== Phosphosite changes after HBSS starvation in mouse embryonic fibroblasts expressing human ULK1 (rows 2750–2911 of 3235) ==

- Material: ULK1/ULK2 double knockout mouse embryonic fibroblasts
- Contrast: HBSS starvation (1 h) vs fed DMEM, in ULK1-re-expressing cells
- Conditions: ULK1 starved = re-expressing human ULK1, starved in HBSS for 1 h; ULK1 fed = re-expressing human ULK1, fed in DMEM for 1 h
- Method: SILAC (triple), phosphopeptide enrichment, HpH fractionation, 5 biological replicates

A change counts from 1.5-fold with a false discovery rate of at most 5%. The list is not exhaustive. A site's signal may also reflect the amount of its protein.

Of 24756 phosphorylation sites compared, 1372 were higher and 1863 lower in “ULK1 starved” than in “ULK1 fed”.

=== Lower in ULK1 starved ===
ZZ-type zinc finger-containing protein 3 (Zzz3 S89) [Q6KAQ7]: 1.7x, 5/5 agree, q=0.01; Chromosome alignment-maintaining phosphoprotein 1 (Champ1 S334) [Q8K327]: 1.7x, 5/5 agree, q=0.03; Ppfia1 protein (Ppfia1 S274) [B2RXQ2]: 1.7x, 5/5 agree, q=0.04; Chromosome alignment-maintaining phosphoprotein 1 (Champ1 S405) [Q8K327]: 1.7x, 5/5 agree, q=0.02; Transcription initiation factor TFIID subunit 3 (Taf3 S669) [Q5HZG4]: 1.7x, 4/4 agree, q=0.04; 182 kDa tankyrase-1-binding protein (Tnks1bp1 S1643) [P58871]: 1.7x, 5/5 agree, q=0.04; Layilin (Layn S286) [Q8C351]: 1.7x, 5/5 agree, q=0.02; Telomere-associated protein RIF1 (Rif1 S2144) [Q6PR54]: 1.7x, 4/4 agree, q=0.02; Insulin receptor substrate 1 (Irs1 S857) [P35569]: 1.7x, 5/5 agree, q=0.04; Transcription factor E2F7 (E2f7 S641) [Q6S7F2]: 1.7x, 5/5 agree, q=0.01; Ribosomal RNA small subunit methyltransferase NEP1 (Emg1 S16) [O35130]: 1.7x, 4/5 agree, q=0.05; Probable ATP-dependent RNA helicase DDX10 (Ddx10 S522) [Q80Y44]: 1.7x, 5/5 agree, q=0.02; Microtubule-associated tumor suppressor 1 homolog (Mtus1 S1143) [Q5HZI1]: 1.7x, 4/4 agree, q=0.04; Microtubule-associated serine/threonine-protein kinase 2 (Mast2 S970) [Q60592]: 1.7x, 4/4 agree, q=0.05; Beta-1-syntrophin (Sntb1 S388) [Q99L88]: 1.7x, 3/3 agree, q=0.05; Transcription factor 20 (Tcf20 S1363) [Q9EPQ8]: 1.7x, 5/5 agree, q=0.02; Synemin (Synm T430) [Q70IV5]: 1.7x, 5/5 agree, q=0.05; Carboxyl-terminal PDZ ligand of neuronal nitric oxide synthase protein (Nos1ap S187) [Q9D3A8]: 1.7x, 3/3 agree, q=0.04; NUAK family SNF1-like kinase 1 (Nuak1 S389) [Q641K5]: 1.7x, 5/5 agree, q=0.01; Semaphorin-4B (Sema4b S816) [Q62179]: 1.7x, 5/5 agree, q=0.02.
Cell division control protein 6 homolog (Cdc6 S55) [O89033]: 1.7x, 5/5 agree, q=0.02; Nuclear factor 1 A-type (Nfia S342) [Q02780]: 1.7x, 4/4 agree, q=0.04; Protein PRRC2A (Prrc2a S761) [Q7TSC1]: 1.7x, 5/5 agree, q=0.01; Zinc finger protein 609 (Znf609 S742) [Q8BZ47]: 1.7x, 4/4 agree, q=0.04; Spectrin beta chain, non-erythrocytic 1 (Sptbn1 S1237) [Q62261]: 1.7x, 4/4 agree, q=0.05; Transcription factor HIVEP3 (Hivep3 S2053) [A2A884]: 1.7x, 5/5 agree, q=0.01; Multiple myeloma tumor-associated protein 2 homolog (Mmtag2 S217) [Q99LX5]: 1.7x, 3/3 agree, q=0.05; Voltage-dependent T-type calcium channel subunit alpha (Cacna1g S2081) [Q5SUF7]: 1.7x, 5/5 agree, q=0.03; Lysosomal-trafficking regulator (Lyst S195) [P97412]: 1.7x, 5/5 agree, q=0.02; Mitogen-activated protein kinase kinase kinase kinase 4 (Map4k4 S907) [P97820]: 1.7x, 4/4 agree, q=0.04; Stromal interaction molecule 1 (Stim1 S668) [P70302]: 1.7x, 4/4 agree, q=0.02; SLIT-ROBO Rho GTPase-activating protein 1 (Srgap1 S812) [Q91Z69]: 1.7x, 3/3 agree, q=0.04; Fibroblast growth factor receptor substrate 2 (Frs2 S503) [Q8C180]: 1.7x, 5/5 agree, q=0.03; AHNAK nucleoprotein (Ahnak S5535) [E9Q616]: 1.7x, 5/5 agree, q=0.01; Transmembrane protein 94 (Tmem94 S517) [Q7TSH8]: 1.7x, 4/4 agree, q=0.03; Mediator of RNA polymerase II transcription subunit 26 (Med26 S361) [Q7TN02]: 1.7x, 5/5 agree, q=0.01; Zyxin (Zyx S336) [Q62523]: 1.7x, 5/5 agree, q=0.02; Zinc finger protein 599 (Zfp599 S146) [E9PWP1]: 1.7x, 5/5 agree, q=0.03; Protein Wiz (Wiz S1167) [O88286]: 1.7x, 5/5 agree, q=0.03; Transmembrane protein 51 (Tmem51 S114) [Q99LG1]: 1.7x, 3/3 agree, q=0.04.
Nuclear factor of activated T-cells, cytoplasmic 3 (Nfatc3 S366) [P97305]: 1.7x, 4/4 agree, q=0.04; Rab3 GTPase-activating protein catalytic subunit (Rab3gap1 S536) [Q80UJ7]: 1.7x, 5/5 agree, q=0.01; FAT atypical cadherin 1 (Fat1 S4475) [F2Z4A3]: 1.7x, 5/5 agree, q=0.02; Cell death regulator Aven (Aven T253) [Q9D9K3]: 1.7x, 3/3 agree, q=0.05; Tyrosine-protein kinase BAZ1B (Baz1b S189) [Q9Z277]: 1.7x, 4/4 agree, q=0.03; Serine-rich coiled-coil domain-containing protein 1 (Ccser1 S375) [Q8C0C4]: 1.7x, 5/5 agree, q=0.05; Protocadherin 18 (Pcdh18 S1031) [Q8VHR0]: 1.7x, 5/5 agree, q=0.02; AT-rich interactive domain-containing protein 5A (Arid5a S24) [Q3U108]: 1.7x, 5/5 agree, q=0.03; KN motif and ankyrin repeat domain-containing protein 2 (Kank2 S532) [Q8BX02]: 1.7x, 5/5 agree, q=0.03; FERM, ARHGEF and pleckstrin domain-containing protein 2 (Farp2 S1058) [Q91VS8]: 1.7x, 5/5 agree, q=0.02; CASP8-associated protein 2 (Casp8ap2 S1876) [Q9WUF3]: 1.7x, 5/5 agree, q=0.01; Protein PRRC2C (Prrc2c S755) [Q3TLH4]: 1.7x, 5/5 agree, q=0.02; Torsin-4A (Tor4a S4) [Q8BH02]: 1.7x, 5/5 agree, q=0.01; Zinc finger protein 142 (Znf142 S1107) [G5E869]: 1.7x, 5/5 agree, q=0.01; Golgin subfamily A member 4 (Golga4 S41) [Q91VW5]: 1.7x, 5/5 agree, q=0.01; Endonuclease/exonuclease/phosphatase family domain-containing protein 1 (Eepd1 S173) [Q3TGW2]: 1.7x, 5/5 agree, q=0.03; ATP-dependent RNA helicase DDX24 (Ddx24 S92) [Q9ESV0]: 1.7x, 4/4 agree, q=0.03; RNA-binding protein 3 (Rbm3 S143) [O89086]: 1.7x, 5/5 agree, q=0.02; Pleckstrin homology-like domain family B member 2 (Phldb2 S411) [Q8K1N2]: 1.7x, 5/5 agree, q=0.02; Rab GTPase-binding effector protein 1 (Rabep1 S410) [O35551]: 1.7x, 5/5 agree, q=0.02.
MKI67 FHA domain-interacting nucleolar phosphoprotein (Nifk S250) [Q91VE6]: 1.7x, 5/5 agree, q=0.03; Band 4.1-like protein 3 (Epb41l3 T64) [Q9WV92]: 1.7x, 5/5 agree, q=0.02; Protein NPAT (Npat T1264) [Q8BMA5]: 1.7x, 4/4 agree, q=0.03; Transformer-2 protein homolog beta (Tra2b S2) [P62996]: 1.7x, 4/4 agree, q=0.03; Formin-binding protein 1 (Fnbp1 S496) [Q80TY0]: 1.7x, 5/5 agree, q=0.03; FH2 domain-containing protein 1 (Fhdc1 S487) [Q3ULZ2]: 1.7x, 4/4 agree, q=0.04; Predicted gene 7694 (Gm7694 S221) [J3QNH8]: 1.7x, 5/5 agree, q=0.01; Exonuclease 1 (Exo1 S628) [Q9QZ11]: 1.7x, 5/5 agree, q=0.03; RAS protein activator like 2 (Rasal2 S812) [E9PW37]: 1.7x, 5/5 agree, q=0.04; AHNAK nucleoprotein (Ahnak S2371) [E9Q616]: 1.7x, 5/5 agree, q=0.02; Outer kinetochore KNL1 complex subunit KNL1 (Knl1 S794) [Q66JQ7]: 1.7x, 5/5 agree, q=0.04; Epidermal growth factor receptor substrate 15-like 1 (Eps15l1 S241) [Q60902]: 1.7x, 5/5 agree, q=0.02; SH3 and multiple ankyrin repeat domains protein 2 (Shank2 S456) [Q80Z38]: 1.7x, 5/5 agree, q=0.02; Pleckstrin homology-like domain family B member 2 (Phldb2 S39) [Q8K1N2]: 1.7x, 5/5 agree, q=0.03; Claspin (Clspn S823) [Q80YR7]: 1.7x, 3/3 agree, q=0.04; Macrophage-capping protein (Capg S341) [P24452]: 1.7x, 5/5 agree, q=0.02; Nuclear receptor coactivator 1 (Ncoa1 S702) [P70365]: 1.7x, 4/4 agree, q=0.02; Ena/VASP-like protein (Evl S258) [P70429]: 1.7x, 4/4 agree, q=0.03; Fos-related antigen 2 (Fosl2 S19) [P47930]: 1.7x, 5/5 agree, q=0.02; Partitioning defective 3 homolog (Pard3 S1042) [Q99NH2]: 1.7x, 5/5 agree, q=0.03.
Zinc finger E-box-binding homeobox 2 (Zeb2 T38) [Q9R0G7]: 1.7x, 4/4 agree, q=0.04; Band 4.1-like protein 1 (Epb41l1 S441) [Q9Z2H5]: 1.7x, 5/5 agree, q=0.03; TBC1 domain family member 4 (Tbc1d4 S673) [Q8BYJ6]: 1.7x, 5/5 agree, q=0.03; Cell surface hyaluronidase (Cemip2 S71) [Q5FWI3]: 1.7x, 5/5 agree, q=0.03; Voltage-dependent T-type calcium channel subunit alpha (Cacna1g S1171) [Q5SUF7]: 1.7x, 5/5 agree, q=0.04; LIM domain and actin-binding protein 1 (Lima1 S735) [Q9ERG0]: 1.7x, 5/5 agree, q=0.02; Pleckstrin homology-like domain family B member 1 (Phldb1 S445) [Q6PDH0]: 1.7x, 5/5 agree, q=0.04; Terminal nucleotidyltransferase 4A (Tent4a S552) [Q6PB75]: 1.7x, 5/5 agree, q=0.03; Leucine-rich repeat flightless-interacting protein 2 (Lrrfip2 S18) [Q91WK0]: 1.7x, 5/5 agree, q=0.01; Fibroblast growth factor receptor substrate 2 (Frs2 T227) [Q8C180]: 1.7x, 5/5 agree, q=0.01; Transmembrane anterior posterior transformation protein 1 (Tapt1 T472) [Q4VBD2]: 1.7x, 4/4 agree, q=0.04; Transcription factor JunB (Junb T104) [P09450]: 1.7x, 5/5 agree, q=0.02; SH3 and PX domain-containing protein 2B (Sh3pxd2b S290) [A2AAY5]: 1.7x, 3/3 agree, q=0.04; Transcription elongation factor SPT5 (Supt5h S684) [O55201]: 1.7x, 5/5 agree, q=0.04; Forkhead box protein C2 (Foxc2 S218) [Q61850]: 1.7x, 5/5 agree, q=0.02; AHNAK nucleoprotein (Ahnak S211) [E9Q616]: 1.7x, 5/5 agree, q=0.04; Unconventional myosin-IXb (Myo9b T1317) [Q9QY06]: 1.7x, 5/5 agree, q=0.01; Rho guanine nucleotide exchange factor TIAM1 (Tiam1 S1407) [Q60610]: 1.7x, 5/5 agree, q=0.04; Liprin-beta-1 (Ppfibp1 S500) [Q8C8U0]: 1.7x, 5/5 agree, q=0.02; AHNAK nucleoprotein (Ahnak S5553) [E9Q616]: 1.7x, 5/5 agree, q=0.02.
TBC1 domain family member 15 (Tbc1d15 S257) [Q9CXF4]: 1.7x, 5/5 agree, q=0.02; Microtubule-associated serine/threonine-protein kinase 4 (Mast4 S1776) [Q811L6]: 1.7x, 5/5 agree, q=0.03; Partitioning defective 3 homolog (Pard3 S824) [Q99NH2]: 1.7x, 4/4 agree, q=0.03; A-kinase anchor protein 12 (Akap12 S273) [Q9WTQ5]: 1.7x, 4/4 agree, q=0.03; Transcriptional regulator ATRX (Atrx S2471) [Q61687]: 1.7x, 5/5 agree, q=0.04; DENN domain-containing protein 2A (Dennd2a S275) [Q8C4S8]: 1.7x, 5/5 agree, q=0.02; FERM, ARHGEF and pleckstrin domain-containing protein 2 (Farp2 S863) [Q91VS8]: 1.7x, 5/5 agree, q=0.03; Replication factor C subunit 1 (Rfc1 T504) [P35601]: 1.7x, 5/5 agree, q=0.02; Krueppel-like factor 9 (Klf9 S122) [O35739]: 1.7x, 4/4 agree, q=0.03; Ankyrin repeat and LEM domain-containing protein 2 (Ankle2 S759) [Q6P1H6]: 1.7x, 5/5 agree, q=0.02; La-related protein 1 (Larp1 S573) [Q6ZQ58]: 1.7x, 4/4 agree, q=0.03; Coiled-coil-helix-coiled-coil-helix domain-containing protein 2 (Zbed5 S45) [B2RPU8]: 1.7x, 5/5 agree, q=0.02; DNA (cytosine-5)-methyltransferase 1 (Dnmt1 S285) [P13864]: 1.7x, 5/5 agree, q=0.03; Chromosome-associated kinesin KIF4 (Kif4 S802) [P33174]: 1.7x, 5/5 agree, q=0.02; Proliferation marker protein Ki-67 (Mki67 T2106) [E9PVX6]: 1.7x, 5/5 agree, q=0.04; Transcription factor TFIIIB component B'' homolog (Bdp1 S1870) [Q571C7]: 1.7x, 5/5 agree, q=0.02; Zinc finger E-box-binding homeobox 2 (Zeb2 S353) [Q9R0G7]: 1.7x, 4/4 agree, q=0.03; Proliferation marker protein Ki-67 (Mki67 S1187) [E9PVX6]: 1.7x, 4/4 agree, q=0.04; Signal-induced proliferation-associated 1-like protein 2 (Sipa1l2 S149) [Q80TE4]: 1.7x, 5/5 agree, q=0.05; Carboxyl-terminal PDZ ligand of neuronal nitric oxide synthase protein (Nos1ap S262) [Q9D3A8]: 1.7x, 4/4 agree, q=0.04.
Genetic suppressor element 1 (Gse1 S850) [Q3U3C9]: 1.7x, 4/4 agree, q=0.03; Angiomotin-like protein 2 (Amotl2 S752) [Q8K371]: 1.7x, 5/5 agree, q=0.02; Cdc42 effector protein 3 (Cdc42ep3 S144) [Q9CQC5]: 1.7x, 5/5 agree, q=0.03; Bcl2-associated agonist of cell death (Bad S112) [Q61337]: 1.7x, 5/5 agree, q=0.01; Regulator of nonsense transcripts 1 (Upf1 S1102) [Q9EPU0]: 1.7x, 5/5 agree, q=0.02; Protein SREK1IP1 (Srek1ip1 S94) [Q4V9W2]: 1.7x, 4/4 agree, q=0.04; Iroquois-class homeodomain protein IRX-2 (Irx2 S187) [P81066]: 1.7x, 4/4 agree, q=0.03; BUD13 homolog (Bud13 T160) [Q8R149]: 1.7x, 4/4 agree, q=0.03; Zinc finger CCCH-type antiviral protein 1 (Zc3hav1 S273) [Q3UPF5]: 1.7x, 5/5 agree, q=0.02; Putative Polycomb group protein ASXL2 (Asxl2 S160) [Q8BZ32]: 1.7x, 5/5 agree, q=0.03; Polycystin-2 (Pkd2 S18) [O35245]: 1.7x, 5/5 agree, q=0.03; General transcription factor 3C polypeptide 1 (Gtf3c1 T1196) [Q8K284]: 1.7x, 5/5 agree, q=0.02; TP53-binding protein 1 (Tp53bp1 S1427) [P70399]: 1.7x, 5/5 agree, q=0.02; BRD4-interacting chromatin-remodeling complex-associated protein-like (Bicral S621) [Q8CHH5]: 1.7x, 4/4 agree, q=0.03; Iroquois-class homeodomain protein IRX-1 (Irx1 S454) [P81068]: 1.7x, 4/4 agree, q=0.03; Tight junction protein 2 (Tjp2 S1133) [Q9Z0U1]: 1.7x, 5/5 agree, q=0.03; Caveolae-associated protein 4 (Cavin4 S20) [A2AMM0]: 1.7x, 4/4 agree, q=0.03; Protein Jade-1 (Jade1 S396) [Q6ZPI0]: 1.7x, 5/5 agree, q=0.03; Mitotic deacetylase associated SANT domain protein (Mideas S988) [E9Q2I4]: 1.7x, 5/5 agree, q=0.03; Condensin-2 complex subunit G2 (Ncapg2 S86) [Q6DFV1]: 1.7x, 5/5 agree, q=0.02.
AT-rich interactive domain-containing protein 5A (Arid5a S223) [Q3U108]: 1.7x, 4/4 agree, q=0.02; Nucleolar MIF4G domain-containing protein 1 (Nom1 S315) [Q3UFM5]: 1.7x, 4/4 agree, q=0.04; YEATS domain-containing protein 2 (Yeats2 S640) [Q3TUF7]: 1.7x, 5/5 agree, q=0.02; Type 2 phosphatidylinositol 4,5-bisphosphate 4-phosphatase (Pip4p2 S10) [Q9CZX7]: 1.7x, 4/4 agree, q=0.03; Transcription factor EB (Tfeb S113) [Q9R210]: 1.7x, 5/5 agree, q=0.02; SLAIN motif-containing protein 2 (Slain2 S63) [Q8CI08]: 1.7x, 5/5 agree, q=0.02; CTD small phosphatase-like protein 2 (Ctdspl2 S13) [Q8BG15]: 1.7x, 5/5 agree, q=0.04; Sodium bicarbonate cotransporter 3 (Slc4a7 S275) [Q8BTY2]: 1.7x, 5/5 agree, q=0.03; Focal adhesion kinase 1 (Ptk2 Y576) [P34152]: 1.7x, 4/4 agree, q=0.04; Synemin (Synm S655) [Q70IV5]: 1.7x, 5/5 agree, q=0.02; Transcription factor EB (Tfeb S108) [Q9R210]: 1.6x, 5/5 agree, q=0.05; ARF GTPase-activating protein GIT2 (Git2 S459) [Q9JLQ2]: 1.6x, 5/5 agree, q=0.02; Krueppel-like factor 4 (Klf4 T320) [Q60793]: 1.6x, 4/4 agree, q=0.03; Heparan-alpha-glucosaminide N-acetyltransferase (Hgsnat S238) [Q3UDW8]: 1.6x, 5/5 agree, q=0.03; Ankyrin-1 (Ank1 T862) [Q02357]: 1.6x, 5/5 agree, q=0.02; Transcription factor HIVEP3 (Hivep3 S994) [A2A884]: 1.6x, 5/5 agree, q=0.02; Transcription factor EB (Tfeb S121) [Q9R210]: 1.6x, 5/5 agree, q=0.04; Ras-related GTP-binding protein C (Rragc S15) [Q99K70]: 1.6x, 5/5 agree, q=0.01; Histone-lysine N-methyltransferase 2A (Kmt2a S740) [P55200]: 1.6x, 5/5 agree, q=0.01; Synemin (Synm S1371) [Q70IV5]: 1.6x, 5/5 agree, q=0.02.
Patatin-like phospholipase domain-containing protein 7 (Pnpla7 S379) [A2AJ88]: 1.6x, 5/5 agree, q=0.02; Lamin-B2 (Lmnb2 S427) [P21619]: 1.6x, 5/5 agree, q=0.03.